## TurboID-YFP-LTI6b plasma membrane proximity labeling in cellulose-deficient cesa3je5 Arabidopsis thaliana seedlings

cesa3je5 is a mutant allele of CELLULOSE SYNTHASE A3, a core subunit of the primary-wall cellulose synthase complex, and the mutant makes less cellulose. Five-day-old mutant seedlings expressing TurboID-YFP fused to the plasma membrane protein LTI6b were given biotin, so that proteins near the cell surface became biotinylated. These proteins were captured on streptavidin beads and compared with pull-downs from cesa3je5 seedlings without the fusion. Enrichment over this background marks candidate membrane-proximal proteins rather than cellular abundance.

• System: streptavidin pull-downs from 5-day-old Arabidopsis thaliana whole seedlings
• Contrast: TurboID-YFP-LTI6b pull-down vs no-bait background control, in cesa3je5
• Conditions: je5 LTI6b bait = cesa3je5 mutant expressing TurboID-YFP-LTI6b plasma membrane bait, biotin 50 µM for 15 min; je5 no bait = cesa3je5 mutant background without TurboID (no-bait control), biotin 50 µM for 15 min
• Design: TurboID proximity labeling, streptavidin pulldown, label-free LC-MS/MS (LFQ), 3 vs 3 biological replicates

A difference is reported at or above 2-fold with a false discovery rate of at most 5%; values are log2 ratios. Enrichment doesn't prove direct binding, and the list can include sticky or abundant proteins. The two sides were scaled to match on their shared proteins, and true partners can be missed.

Of 1536 proteins tested, 58 were enriched.

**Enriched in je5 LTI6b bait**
• At1g65010 Putative WEB family protein At1g65010, chloroplastic: +9.4, 3/3 agree
• HOP1 Hsp70-Hsp90 organizing protein 1: +7.7, 3/3 agree
• SYP132 Syntaxin-132: +6.5, 3/3 agree
• SYP71 Syntaxin-71: +4.4, 3/3 agree

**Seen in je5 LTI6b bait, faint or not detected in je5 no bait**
• SOK3 Protein SOSEKI 3: 3/3 replicates
• SCAMP3 Secretory carrier-associated membrane protein 3: 3/3 replicates
• At4g15930 Dynein light chain type 1 family protein: 3/3 replicates
• AT1G78880.1 Ubiquitin-specific protease family C19-related protein: 3/3 replicates
• FPP4 Filament-like plant protein 4: 3/3 replicates
• At1g10140 At1g10140: 3/3 replicates
• AT5G03660 Family of unknown function (DUF662): 3/3 replicates
• RIN4 RPM1-interacting protein 4: 3/3 replicates
• At5g14720 Protein kinase superfamily protein: 3/3 replicates
• PBL16 Probable serine/threonine-protein kinase PBL16: 3/3 replicates
• ABCG35 ABC transporter G family member 35: 3/3 replicates
• PMI2 Protein PLASTID MOVEMENT IMPAIRED 2: 3/3 replicates
• AT3G01860 unknown protein: 3/3 replicates
• PSI3 Protein PSK SIMULATOR 3: 3/3 replicates
• At3g48200 unknown protein: 3/3 replicates
• FPP6 Filament-like plant protein 6: 3/3 replicates
• PCK1 Phosphoenolpyruvate carboxykinase (ATP) 1: 3/3 replicates
• At4g14200 Pentatricopeptide repeat (PPR) superfamily protein: 3/3 replicates
• IQD28 Protein IQ-DOMAIN 28: 3/3 replicates
• NPSN11 Novel plant SNARE 11: 3/3 replicates
• MSL6 Mechanosensitive ion channel protein 6: 3/3 replicates
• EPSIN3 Clathrin interactor EPSIN 3: 3/3 replicates
• At3g53040 Late embryogenesis abundant protein At3g53040: 3/3 replicates
• CBC1 Serine/threonine-protein kinase 54: 3/3 replicates
• AT5G50700 hydroxysteroid dehydrogenase 1: 3/3 replicates
• VPS32.2/VPS32.1 Vacuolar protein sorting-associated protein 32 homolog 2: 3/3 replicates
• At4g32285 Probable clathrin assembly protein At4g32285: 3/3 replicates
• PKS4 Protein PHYTOCHROME KINASE SUBSTRATE 4: 3/3 replicates
• AGD8 Probable ADP-ribosylation factor GTPase-activating protein AGD8: 3/3 replicates
• VPS24-1 Vacuolar protein sorting-associated protein 24 homolog 1: 3/3 replicates
• EPSIN2 Clathrin interactor EPSIN 2: 3/3 replicates
• AGD14 Probable ADP-ribosylation factor GTPase-activating protein AGD14: 3/3 replicates
• At2g44230 Plant protein of unknown function (DUF946): 3/3 replicates
• AT5G54100.1 SPFH/Band 7/PHB domain-containing membrane-associated protein family: 3/3 replicates
• AT3G23540 alpha/beta-Hydrolases superfamily protein: 3/3 replicates
• At1g11330 G-type lectin S-receptor-like serine/threonine-protein kinase At1g11330: 3/3 replicates
• IQD2 Protein IQ-DOMAIN 2: 3/3 replicates
• CESA3 Cellulose synthase A catalytic subunit 3 [UDP-forming]: 3/3 replicates
• JAC1 J domain-containing protein required for chloroplast accumulation response 1: 3/3 replicates
• AT2G02170 Remorin family protein: 3/3 replicates
• AIR9 187-kDa microtubule-associated protein AIR9: 3/3 replicates
• At1g69160 Protein BIG GRAIN 1-like E: 3/3 replicates
• WEL3 Protein WEAK CHLOROPLAST MOVEMENT UNDER BLUE LIGHT-like 3: 3/3 replicates
• PIP2-3 Aquaporin PIP2-3: 3/3 replicates
• At1g20760 Calcium-binding EF hand family protein: 3/3 replicates
• CML12 Calmodulin-like protein 12: 3/3 replicates
• At1g16860 Uncharacterized membrane protein At1g16860: 3/3 replicates
• AT1G72410 COP1-interacting protein-related: 3/3 replicates
• MSL4 Mechanosensitive ion channel protein 4: 3/3 replicates
• ECP63 Late embryogenesis abundant protein ECP63: 3/3 replicates
• VIII-1 Myosin-1: 3/3 replicates
• PVA42 Vesicle-associated protein 4-2: 3/3 replicates
• RHON1 Rho-N domain-containing protein 1, chloroplastic: 3/3 replicates
• HIR2 Hypersensitive-induced response protein 2: 3/3 replicates

Membrane trafficking proteins are prominent among the hits, including syntaxin-132, syntaxin-71, SCAMP3 and a clathrin assembly protein. Plasma membrane proteins linked to immune signalling, RIN4 and the kinase PBL16, are also enriched, as is the ABC transporter ABCG35. Whole seedlings were sampled, so the hits mix proteins from all tissues in which the bait is expressed.